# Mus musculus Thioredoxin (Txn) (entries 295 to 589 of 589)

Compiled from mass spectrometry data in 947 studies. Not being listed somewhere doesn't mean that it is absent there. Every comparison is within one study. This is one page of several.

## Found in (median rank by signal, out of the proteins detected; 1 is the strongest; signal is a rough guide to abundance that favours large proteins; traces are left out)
* suprachiasmatic nucleus  #420 of 1500 (1 study)
* embryonic heart ventricle  #250 of 500 (1 study)
* MC3T3 cells  #240 of 480 (1 study)
* ventral tegmental area  #640 of 3200 (1 study)
* CT26 cells  #520 of 2100 (1 study)
* subcutaneous adipose tissue  #900 of 6200 (2 studies, 840 to 960)
* Y1 cells  #670 of 3400 (1 study)
* intestinal smooth muscle  #360 of 960 (1 study)
* skeletal muscle fibers  #470 of 1700 (2 studies, 440 to 510)
* nucleus accumbens  #510 of 1900 (3 studies, 430 to 590)
* full-grown oocytes  #680 of 3200 (2 studies, 500 to 860)
* oocytes  #640 of 2800 (6 studies, 250 to 2200)
* abscess interface (Mus musculus with Staphylococcus aureus)  #570 of 2200 (1 study)
* spermatocytes  #1000 of 7000 (1 study)
* lung tumor  #870 of 5000 (2 studies, 650 to 1100)
* efferent mesenteric lymph  #240 of 350 (1 study)
* cultured hippocampal neurons  #850 of 4400 (1 study)
* sperm  #840 of 4200 (3 studies, 620 to 850)
* gastric epithelial cells  #860 of 4400 (1 study)
* diaphragm  #1000 of 6100 (1 study)
* cerebral microvessels  #660 of 2300 (1 study)
* frontal cortex  #900 of 4200 (3 studies, 300 to 1500)
* primary hepatocytes  #970 of 4900 (2 studies, 70 to 1900)
* retina  #760 of 3100 (15 studies, middle half 440 to 980)
* triceps brachii muscle  #640 of 2000 (1 study)
* ascites  #560 of 1500 (2 studies, 550 to 570)
* blood serum  #380 of 680 (2 studies, 340 to 430)
* 2-cell embryo  #700 of 2200 (1 study)
* cardiomyocytes  #610 of 1600 (4 studies, 440 to 1300)
* hippocampal slice culture  #650 of 1800 (1 study)
* pancreatic ductal adenocarcinoma xenograft (Homo sapiens with Mus musculus)  #820 of 2800 (1 study)
* N9 microglia  #1300 of 6300 (1 study)
* Th17 cells  #1100 of 4600 (2 studies, 220 to 1900)
* back skin  #960 of 3600 (1 study)
* KP-1 cells  #1000 of 3600 (1 study)
* monocytic MDSCs  #720 of 1900 (1 study)
* olfactory bulb  #1000 of 3600 (3 studies, 380 to 1700)
* feces (microbial community with Mus musculus)  #460 of 750 (1 study)
* cecal contents (microbial community with Mus musculus)  #720 of 1800 (1 study)
* hepatocellular carcinoma tumor  #580 of 1100 (1 study)
* CLU177 cells  #1100 of 4100 (1 study)
* cortical astrocytes  #1500 of 6500 (1 study)
* morula  #1000 of 3300 (3 studies, 200 to 1900)
* forepaw  #1100 of 3500 (1 study)
* round spermatids  #1500 of 6100 (2 studies, 740 to 2300)
* nucleus pulposus  #1300 of 4300 (1 study)
* 8-cell embryo  #1300 of 3900 (2 studies, 950 to 1700)
* cortical neurons (Mus musculus with West Nile virus)  #1600 of 4800 (1 study)
* TtT/GF cells  #1000 of 2000 (1 study)
* embryo  #1700 of 5400 (2 studies, 610 to 2800)
* 4-cell embryo  #1100 of 2000 (3 studies, 920 to 1700)
* oocytes and preimplantation embryos  #1200 of 2600 (1 study)
* mixed forebrain culture  #1400 of 3300 (1 study)
* type II pneumocytes  #1000 of 1600 (1 study)
* 1-cell embryo  #1300 of 2500 (1 study)
* lacrimal gland  #1000 of 1500 (1 study)
* Purkinje cells  #1400 of 2600 (1 study)
* NSC-34 cells  #2100 of 6300 (1 study)
* MII oocytes  #1500 of 3000 (3 studies, 900 to 1900)
* pulmonary artery smooth muscle cells  #1300 of 2200 (1 study)
* hippocampal graft (Homo sapiens with Mus musculus)  #2500 of 7600 (1 study)
* lymph node fibroblastic reticular cells  #1600 of 2800 (1 study)
* forebrain excitatory neurons  #2100 of 4700 (1 study)
* liver endothelial cells  #2000 of 4100 (1 study)

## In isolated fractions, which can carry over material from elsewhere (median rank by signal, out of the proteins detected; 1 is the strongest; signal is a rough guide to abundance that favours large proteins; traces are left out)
* mesothelial cells, cytosol  #19 of 4200 (1 study)
* bone marrow neutrophils, neutrophil extracellular traps  #33 of 4600 (1 study)
* bone marrow neutrophils, neutrophil extracellular traps (Mus musculus with SFTS virus)  #37 of 4200 (1 study)
* C2C12 cells, cytoplasm  #54 of 6900 (1 study)
* gonadal white adipocytes, culture medium  #54 of 6900 (1 study)
* fibroblasts, culture medium  #36 of 1900 (2 studies, 27 to 44)
* MIN6 cells, culture medium  #28 of 1100 (1 study)
* stem cells, chromatin  #62 of 4300 (1 study)
* embryonic fibroblasts, culture medium  #54 of 2300 (2 studies, 30 to 77)
* MC38 cells, culture medium  #49 of 1800 (1 study)
* cortical neuron neurites, neurites  #80 of 4500 (1 study)
* cytotoxic T cells, culture medium  #41 of 1000 (1 study)
* dental epithelium, nucleus  #60 of 2000 (1 study)
* bone marrow, cytoplasm  #120 of 7300 (1 study)
* kidney, nuclear extract  #130 of 7200 (1 study)
* brain, peptide fraction (molecular weight cut-off filtrate)  #39 of 630 (1 study)
* small intestinal epithelial cells, cytosol  #110 of 4900 (1 study)
* induced regulatory T cells, cell surface  #77 of 2400 (1 study)
* astrocytes, culture medium  #98 of 3400 (1 study)
* cortical neuron soma, soma  #140 of 5800 (1 study)
* cerebral cortex, cytosol  #160 of 8200 (1 study)
* lung, nuclear extract  #190 of 7400 (1 study)
* hippocampus, cytosol  #200 of 7800 (1 study)
* dermal fibroblasts, culture medium  #77 of 1100 (2 studies, 68 to 86)
* 9091 pancreatic cancer cells, culture medium  #120 of 2700 (1 study)
* mesothelial cells, membranes  #190 of 6000 (1 study)
* Tm1 cells, culture medium  #76 of 940 (1 study)
* blood serum, VLDL  #79 of 960 (1 study)
* Melan-a cells, culture medium  #81 of 850 (1 study)
* lung, insoluble fraction  #120 of 2000 (1 study)
* hepatic stellate cells, cytosol  #160 of 3100 (1 study)
* pancreatic cancer cells, culture medium  #160 of 2800 (1 study)
* mast cell intracellular traps, secretome  #63 of 440 (1 study)
* tail tendon, soluble fraction  #150 of 2600 (1 study)
* dental epithelium, cytoplasm  #85 of 790 (1 study)
* cortical cultures, culture medium (Mus musculus with Human alphaherpesvirus 1)  #160 of 2600 (1 study)
* cancer-associated fibroblasts, culture medium  #180 of 3400 (1 study)
* lung, soluble fraction  #140 of 1900 (1 study)
* RAW264.7 cells, extracellular vesicles  #97 of 930 (1 study)
* MH-S cells, extracellular vesicles  #210 of 4300 (1 study)
* cortical cultures, culture medium  #160 of 2500 (1 study)
* 3T3-J2 fibroblasts, culture medium  #110 of 1100 (1 study)
* brain endothelial cells, culture medium  #150 of 2000 (1 study)
* E0771 LM2 cells, plasma membrane  #200 of 3300 (1 study)
* frontal cortex, synaptosomes  #190 of 3000 (1 study)
* 8661 pancreatic cancer cells, culture medium  #180 of 2600 (1 study)
* hepatocytes, culture medium  #130 of 1400 (1 study)
* B16-F10 cells, extracellular vesicles  #130 of 1300 (1 study)
* blood serum, LDL  #73 of 400 (1 study)
* bone marrow-derived macrophages, culture medium  #130 of 1200 (1 study)
* primary hepatocytes, culture medium  #200 of 2900 (1 study)
* liver, cytoplasm  #310 of 6600 (1 study)
* liver, nuclear extract  #310 of 6500 (1 study)
* tail tendon, high salt/SDS extract  #140 of 1100 (1 study)
* cultured cancer cell lines, extracellular vesicles  #150 of 1400 (1 study)
* brain endothelial cells, extracellular vesicles  #290 of 4900 (1 study)
* Neuro-2a cells, soluble fraction  #150 of 1300 (1 study)
* liver, membranes  #260 of 3500 (1 study)
* hippocampus, soluble fraction  #170 of 1500 (1 study)
* mast cells, secretome  #84 of 340 (1 study)
* embryonic stem cells, cytosol  #270 of 3300 (1 study)
* RAW264.7 cells, culture medium  #130 of 680 (1 study)
* skeletal muscle, soluble fraction  #290 of 3100 (1 study)
* inferior colliculus, synaptosome-enriched P2 fraction  #360 of 4700 (1 study)
* iKras PDAC cells, OOPS organic phase  #280 of 2600 (1 study)
* cerebral cortex, synaptosomes  #520 of 8100 (1 study)
* T-cell blasts, exosomes  #340 of 3100 (1 study)
* sciatic nerve, myelin  #200 of 1000 (1 study)
* K7M2 cells, extracellular vesicles  #180 of 700 (1 study)
* bone marrow c-Kit+ cells, culture medium  #220 of 1000 (1 study)
* cytotoxic T cells, extracellular vesicles  #270 of 1500 (1 study)
* striatum, extracellular vesicles  #200 of 790 (1 study)
* iKras PDAC cells, RNA-bound proteins (OOPS interface)  #330 of 2200 (1 study)
* C2C12 myotubes, culture medium  #260 of 1200 (1 study)
* embryonic stem cells, acid-extracted histones  #260 of 1200 (1 study)
* blood plasma, extracellular vesicles  #300 of 1700 (2 studies, 210 to 400)
* bone marrow-derived macrophages, extracellular vesicles  #220 of 830 (1 study)
* bone marrow, membranes  #710 of 8500 (1 study)
* lung, extracellular vesicles  #400 of 2600 (1 study)
* T-cell blasts, T-cell immunological synaptosomes  #460 of 3300 (1 study)
* 4T1 cells, extracellular vesicles  #280 of 1100 (1 study)
* small intestinal epithelial cells, membranes  #690 of 6400 (1 study)
* embryonic stem cells, cell surface  #280 of 1000 (1 study)
* hippocampus, synaptosomes  #570 of 4000 (4 studies, 250 to 950)
* reprogrammed hepatocytes, culture medium  #380 of 1700 (1 study)
* heart, membranes  #580 of 3800 (2 studies, 320 to 830)
* brain, extracellular vesicles  #400 of 1700 (2 studies, 240 to 550)
* embryonic stem cells, nucleus  #630 of 4200 (1 study)
* brain, synaptoneurosomes  #640 of 4300 (1 study)
* striatum, synaptic membranes  #480 of 2400 (1 study)
* liver, mitochondria  #510 of 2600 (2 studies, 490 to 530)
* embryonic stem cells, chromatin  #590 of 3400 (4 studies, 340 to 940)
* prefrontal cortex, synaptic membranes  #580 of 3100 (1 study)
* retina outer nuclear layer, outer nuclear layer  #610 of 3200 (1 study)
* C2C12 cells, nucleus  #820 of 5800 (1 study)
* cerebellum, synaptic membranes  #610 of 3000 (1 study)
* RAW264.7 cells, phagosomes  #600 of 2800 (1 study)
* brain, membranes  #550 of 2300 (2 studies, 240 to 860)
* retina photoreceptor segments, photoreceptor segments  #650 of 3000 (1 study)
* gastrocnemius muscle, soluble fraction  #810 of 4300 (1 study)
* brain microvessels, microvascular fragments  #1200 of 9100 (1 study)
* epiblast stem cells, chromatin  #820 of 4000 (1 study)
* synaptosomes  #720 of 3000 (1 study)
* hepatic stellate cells, membranes  #820 of 3900 (1 study)
* early differentiated embryonic stem cells, chromatin  #880 of 4200 (1 study)
* brown adipose tissue, mitochondria  #910 of 4300 (1 study)
* hippocampus, synaptic membranes  #760 of 2900 (1 study)
* brain and spinal cord, myelin  #970 of 4400 (1 study)
* cerebral cortex, synaptoneurosomes  #1100 of 5500 (2 studies, 600 to 1600)
* brain, mitochondria  #810 of 3100 (1 study)
* primary myoblasts, cytoplasm  #920 of 3800 (1 study)
* striatum, synaptosomes  #1300 of 7800 (1 study)
* hippocampus, P2 membrane fraction  #850 of 2900 (1 study)
* GT1-7 cells, mitochondria  #940 of 3400 (1 study)
* dermal microvascular endothelial cells, extracellular vesicles  #980 of 3300 (1 study)
* GT1-7 cells, light organelle pellet  #1000 of 3500 (1 study)

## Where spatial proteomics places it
* cytosol  E14TG2a cells, RAW264.7 cells

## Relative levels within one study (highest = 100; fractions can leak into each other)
* blastocyst 100, 4-cell embryo 23, morula 23, 8-cell embryo 17, down to germinal vesicle oocytes 8
* liver 100, kidney 97, brain 43
* thymus 100, lung 93, spleen 57, kidney 26
* cultured microglia 100, BV-2 cells 94, microglia 44
* liver 100, kidney 91, brain 36
* small intestine 100, liver 79, kidney 71, large intestine 68, down to spleen 12
* fractions of neural stem cells: cytosol 100, whole 31, nucleus 10

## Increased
* primary B cells from mouse lymph nodes, activated in culture | LPS + IL-4 stimulation vs naive | 1.7× (n=3)
* primary B cells from mouse lymph nodes | activated vs naive | 2× (n=3)
* CD19+ B cells sorted from lymph nodes of adult C57BL/6 mice | LPS and IL-4 (24 h) vs naive | 1.7× (n=3)
* B cells purified from lymph nodes of adult C57BL/6 mice | anti-CD40 (40 h) vs naive | 2.2× (n=3)
* B cells purified from lymph nodes of adult C57BL/6 mice | anti-CD40 + IL-4 (40 h) vs naive | 3.4× (n=3)
* B cells purified from lymph nodes of adult C57BL/6 mice | anti-IgM (40 h) vs naive | 3.9× (n=3)
* B cells purified from lymph nodes of adult C57BL/6 mice | anti-IgM + anti-CD40 (40 h) vs naive | 4.4× (n=3); this study has 2 more such comparisons
* blastocysts from C57BL/6J female x PWK/PhJ male mice, cultured in vitro from 8-cell embryos vs full-grown oocytes of C57BL/6J female mice | blastocyst vs full-grown oocyte | 6.3× (n=2)
* single pre-implantation mouse embryos | mTOR inhibitor (5 days) vs normal E4.5 | 4× (n=4)
* blood plasma of C57BL/6J wild-type mice | Candida albicans infection vs naive, in wild-type mice | 6.4× (n=6)
* blood plasma of 8-week-old C57BL/6J wild-type mice | yeast infection (72 h) vs naive, in wild-type mice | 6.4× (n=6)
* blood plasma of C57BL/6 (Black) mice | 5 days after Trypanosoma brucei brucei infection vs before infection, in control Black mice | 3.2× (n=4)
* blood plasma of haptoglobin-knockout mice | 5 days after Trypanosoma brucei brucei infection vs before infection, in haptoglobin-knockout mice | 2.1× (n=4)
* conditioned serum-free medium of differentiated C2C12 myotubes | insulin (10 nM, 6 h) vs untreated | 1.8× (n=5)
* mouse embryonic fibroblasts and early iPSC colonies during reprogramming with Yamanaka factors | day 3 vs day 0 of reprogramming, CYLD-deficient | 1.6× (n=3)
* chromatin purified by SPACE from 46C mouse embryonic stem cells | 2i + LIF medium vs serum + LIF medium | 1.7× (n=2)
* epididymal visceral white adipose tissue of mice | 8 weeks high-fat diet vs 8 weeks regular chow | 2× (n=5)
* epididymal visceral white adipose tissue of mice | 4 weeks high-fat diet then 4 weeks chow vs 8 weeks regular chow | 2.4× (n=5)
* mouse embryonic stem cell-derived gastruloids | 72 h vs 0 h | 1.5× (n=3)
* medium conditioned for 24 h by gonadal white adipose tissue adipocytes from high-fat-diet-fed mice | medium from Atg7 knockout adipocytes vs medium from wild type adipocytes, both on high-fat diet | 2.7× (n=4)
* ultrapure mitochondria isolated from hearts of 17-week-old mice | Ssbp1 knockout vs control | 1.4× (n=5)
* heart tissue of mice | heterozygous Chchd10 mutant knock-in vs wild type | 1.6× (n=4)
* Percoll-purified mitochondria from hearts of mice | Tfam knockout vs control | 1.6× (n=2)
* neutrophils differentiated from mouse Hoxb8 cells for 4 days vs mouse Hoxb8 cell-derived progenitors, before differentiation | day 4 neutrophils vs day 0 progenitors, control cells | 1.8× (n=3)
* inguinal white adipose tissue of adult male C57BL/6J mice | high-fat diet-induced obesity vs chow-fed control | 1.8× (n=5)
* mini-gut organoids grown from mouse Lgr5+ intestinal stem cells in Matrigel | differentiated enterocyte-like state (Wnt inhibition with IWP-2) vs crypt-like state (Wnt stimulation with CHIR99021) | 1.8× (n=3)
* culture medium of mini-gut organoids grown from mouse Lgr5+ intestinal stem cells | differentiated enterocyte-like state (Wnt inhibition with IWP-2) vs crypt-like state (Wnt stimulation with CHIR99021) | 1.5× (n=2)
* mini-gut organoids grown in Matrigel from mouse Lgr5+ intestinal stem cells | differentiated (Wnt inhibition, IWP-2) vs crypt-like (Wnt stimulation, CHIR99021) | 1.8× (n=3)
* kidney of C57BL/6J mice | 4 weeks vs 1 week of age | 1.5× (n=10)
* livers of 5-week-old HyD-LIR flox/flox mice | hepatocyte-specific HyD-LIR-Venus expression (Alb-Cre) vs HyD-LIR flox/flox control without Cre | 1.7×
* liver of C57BL/6J mice | 4 weeks vs 1 week of age | 1.5× (n=10)
* liver of Ldlr-deficient mice | high-fat diet vs regular chow diet, 3 months | 1.7× (n=6)
* cytoplasmic fraction of livers from 3-month-old C57BL/6 mice | hepatocyte-specific Atg7 knockout vs control | 2.2×
* lung of mice | Bothrops jararaca venom (3 h) vs saline | 2.2× (n=6)
* mouse macrophages in culture | Neisseria OMVs (50 µg/mL, 24 h) vs PBS | 1.8× (n=3)
* matrix vesicles isolated from extracellular matrix of MC3T3-E1 mouse osteoblast cultures | day 21 vs day 7 of osteogenic differentiation | 1.7× (n=3)
* oocytes isolated from mouse ovaries | postnatal day 5 vs day 2 | 1.9× (n=6)
* sorted male germ cells from mouse testis | round spermatids vs late diplotene spermatocytes | 2× (n=3)
* flow-sorted splenic CD4+ T cells from Plasmodium chabaudi-infected mice at day 6 of infection | activated (CD11a-positive) vs control (CD11a-negative) CD4+ T cells, in wild-type mice | 1.8× (n=3)
* flow-sorted splenic CD4+ T cells from Plasmodium chabaudi-infected mice at day 6 of infection | activated (CD11a-positive) vs control (CD11a-negative) CD4+ T cells, in P2rx7 knockout mice | 2.1× (n=3)
* superior mesenteric artery of 14-week-old mice | smooth muscle-specific LRP1 knockout vs wild type | 2.7× (n=4)
* testis of 11-month-old male mice | human aromatase overexpression (AROM+) vs wild type | 2.9× (n=3)
* testis of six-week-old male C57 mice | NHWD870 (4 mg/kg, 3 weeks) vs untreated | 1.5× (n=3)

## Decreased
* aorta segments of adult male Apoe-/- mice | angiotensin II infusion vs saline | 1.8× (n=48)
* membrane fraction of bone marrow cells from INR leukemic mice co-cultured with bone marrow endothelial cells | Compound 27 Elovl1 inhibitor (7 days) vs vehicle | 1.7× (n=3)
* brown adipose tissue of mice | 12 weeks high-fat diet vs chow diet, in wild type | 1.3× (n=4)
* primary CD4+ T cells from mice transduced with an empty vector | CD3/CD28 activation for 48 h vs non-stimulated, empty vector | 1.6× (n=4)
* EpCAM+ colonic epithelial cells sorted from distal colon of C57BL/6 mice | wild-type C. rodentium-attached cells (6 dpi) vs uninfected | 3.2× (n=3)
* EpCAM+ colonic epithelial cells sorted from distal colon of C57BL/6 mice | CRM12 C. rodentium-attached cells (6 dpi) vs uninfected | 2.9× (n=3)
* EpCAM+ colonic epithelial cells sorted from distal colon of C57BL/6 mice | C. rodentium-attached vs non-attached cells, wild-type infection at 6 dpi | 1.6× (n=3)
* EpCAM+ colonic epithelial cells sorted from distal colon of C57BL/6 mice | C. rodentium-attached vs non-attached cells, CRM12 infection at 6 dpi | 1.6× (n=3)
* cultured mouse cells with wild-type ZNG1 | Beng50 vs untreated, wild-type cells | 1.8× (n=4)
* mouse embryonic fibroblasts and early iPSC colonies during reprogramming with Yamanaka factors | CYLD-deficient vs wild-type, day 3 of reprogramming | 2× (n=3)
* mouse embryonic fibroblasts and early iPSC colonies during reprogramming with Yamanaka factors | CYLD-deficient vs wild-type, day 4 of reprogramming | 3× (n=3)
* mouse E14Tg2a embryonic stem cells | 2iL to serum/LIF for 3 days vs 2iL | 2.2× (n=3)
* mouse E14Tg2a embryonic stem cells | 2iL to serum/LIF for 7 days vs 2iL | 1.7× (n=3)
* mitochondria isolated from liver of adult C3H/HeJ mice | DEN-induced tumor vs saline-treated liver | 1.9× (n=8)
* liver of C57BL/6N-background mice | Apc/Smad4 intestinal cancer cachexia vs wild-type littermates, females | 1.4× (n=2)
* liver of mice | liver-specific Lonp1 knockout vs wild type | 1.7× (n=3)
* cytoplasmic fraction of livers from 3-month-old C57BL/6 mice | p62 S351A knock-in vs p62 wild type, both with hepatocyte Atg7 knockout | 1.5×
* cytoplasmic fraction of livers from 3-month-old C57BL/6 mice | p62 T352A knock-in vs p62 wild type, both with hepatocyte Atg7 knockout | 2.2×
* mouse embryonic fibroblast (MEF) cells | osmotic stress (sucrose 450 mosm/L, 24 h) vs control medium, both mock transfected | 1.6× (n=5)
* mouse NIH/3T3 fibroblasts | cycloheximide vs control | 1.7× (n=4)
* primary hepatocytes isolated from liver of adult male C57BL/6NTac mice and 2D-cultured vs liver of adult male C57BL/6NTac mice | 24 h 2D culture of primary hepatocytes vs whole liver | 3× (n=8)
* sorted male germ cells from mouse testis | zygotene vs leptotene spermatocytes | 3.2× (n=3)
* tail tendon of 18-week-old female C57BL/6J mice, high-salt and SDS extract fraction | oim/oim vs wild type, C57BL/6J background | 2.9× (n=3)

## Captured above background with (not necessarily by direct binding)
* streptavidin pull-downs of biotinylated proteins from cortex of adult mice with astrocyte-specific AAV expression | astrocyte TurboID pull-down vs tdTomato control pull-down, both PBS-injected | 9.3× (n=3)
* streptavidin pull-downs of biotinylated proteins from cortex of adult mice with astrocyte-specific AAV expression | astrocyte TurboID pull-down vs tdTomato control pull-down, both LPS-injected | 12× (n=3)
* pull-downs with anti-gephyrin or control binders from cortex and hippocampus lysates of adult C57BL/6J mice vs pull-downs with control IgG from cortex and hippocampus lysates of adult C57BL/6J mice | anti-gephyrin antibody 3B11 pull-down vs control IgG pull-down | quantified only in 3B11 antibody (n=3, technical repeats)
* streptavidin pull-downs of biotinylated proteins from brain of adult mice | Arl13b-TurboID vs wild type without TurboID | 14× (n=3)
* streptavidin pull-downs from brainstem of adult mice | TH-Cre;Rosa26-TurboID biotinylated-protein pull-down vs wild-type without TurboID | 3.1× (n=3)
* streptavidin pull-downs of biotinylated proteins from BV-2 mouse microglia expressing TurboID alone vs streptavidin pull-downs of biotinylated proteins from untransduced BV-2 mouse microglia | TurboID-expressing cells vs untransduced cells, both with biotin and PBS | quantified only in TurboID PBS (n=3)
* streptavidin pull-downs from cortex of adult mice | Aldh1l1-TurboID astrocyte pull-down vs no-TurboID control pull-down | 11× (n=5)
* anti-FLAG pull-downs from crosslinked chromatin of mouse embryonic stem cells | wild-type Morc3-3xFLAG rescue pull-down vs untagged control pull-down | 5× (n=3)
* streptavidin pull-downs from mouse embryonic stem cells | mTurbo-RBM7 (10 min biotin) vs untagged cells (10 min biotin) | 4.5× (n=3)
* streptavidin pull-downs from mouse N2a cells stably expressing myc-APEX2-CCNF | APEX2-CCNF biotinylation with biotin-phenol vs without biotin-phenol | 3.3× (n=3)
* streptavidin pull-downs of biotinylated proteins from S-phase synchronized mouse NIH3T3 cells | MCM2-TurboID pull-down vs control | 3.1× (n=2)
* streptavidin pull-downs of biotinylated proteins from S-phase synchronized mouse NIH3T3 cells | POLE3-TurboID pull-down vs control | 3.3× (n=2)
* streptavidin pull-downs from mouse P19 cells expressing gamma1-COP-ultraID vs streptavidin pull-downs from mouse P19 cells expressing ultraID-Ago2 | gamma1-COP-ultraID pull-down vs Ago2-ultraID pull-down, mock-treated | quantified only in gamma1-COP mock (n=3)
* streptavidin pull-downs from mouse P19 cells expressing gamma2-COP-ultraID vs streptavidin pull-downs from mouse P19 cells expressing ultraID-Ago2 | gamma2-COP-ultraID pull-down vs Ago2-ultraID pull-down, mock-treated | quantified only in gamma2-COP mock (n=3)
* streptavidin pull-downs from plantar paw skin of adult mice fed biotin water | Advillin-Cre TurboID vs Cre-negative control, both given biotin water | 2.2× (n=9)
* nucleic acid affinity pull-downs from lysates of mouse RAW 264.7 macrophages | 5' cap ssRNA vs 5' hydroxyl ssRNA | 4.4× (n=4)
* nucleic acid affinity pull-downs from lysates of mouse RAW 264.7 macrophages | 5' cap0 ssRNA vs 5' hydroxyl ssRNA | 7.5× (n=4)
* nucleic acid affinity pull-downs from lysates of mouse RAW 264.7 macrophages | 5' cap1 ssRNA vs 5' hydroxyl ssRNA | 7.5× (n=4)
* nucleic acid affinity pull-downs from lysates of mouse RAW 264.7 macrophages | 5' cap0 dsRNA vs 5' hydroxyl dsRNA | 9.1× (n=4)

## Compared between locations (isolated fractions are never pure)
* extracellular vesicles from mouse 4T1 breast cancer cells | MoVes vs small EVs | 1.9× higher (n=3)
* Mus musculus brain | MDVs vs parental mitochondria, PINK1 wild-type | 5.3× higher (n=3)
* Mus musculus | brain capillary fraction vs whole brain lysate | 4.1× lower (n=4)
* Mus musculus | isolated brain endothelial cells vs full brain tissue | 2.1× lower (n=4)
* laser-capture microdissected regions of mouse small intestine | crypt region (Paneth cell-enriched) vs smooth muscle | 1.6× higher (n=3)
* Mus musculus | kidney vs brain | 2.2× higher (n=2)
* Mus musculus | kidney vs brain | 2.5× higher (n=2)
* Mus musculus nuclear extract | kidney vs liver, ZT4 | 2.2× higher (n=3)
* Mus musculus nuclear extract | kidney vs liver, ZT7 | 1.9× higher (n=3)
* Mus musculus | liver vs brain | 2.3× higher (n=2)
* Mus musculus liver | pericentric heterochromatin vs whole nuclei, liver | quantified only in liver nuclei (n=3)
* Mus musculus | liver vs brain | 2.8× higher (n=2)
* Mus musculus | lung vs kidney | 3.1× higher (n=3)
* Mus musculus membranes | lung vs liver | quantified only in Liver untreated (n=3)
* Mus musculus nuclear extract | lung vs liver, ZT7 | 2× higher (n=3)
* mouse neural stem cells | nucleus vs whole cell input | 3× lower (n=4)
* mouse neural stem cells | nucleus vs cytosol | 9.5× lower (n=4)
* Mus musculus | pDC vs cDC1 | 3.2× lower (n=4)
* Mus musculus | pDC vs cDC2 | 3.5× higher (n=4)
* heart tissue of mice | right atrium vs right ventricle | 1.5× lower (n=3)
* Mus musculus | epithelial cell-enriched fraction vs whole jejunum tissue | 1.7× lower (n=9)
* Mus musculus | thymus vs spleen | 1.5× higher (n=3)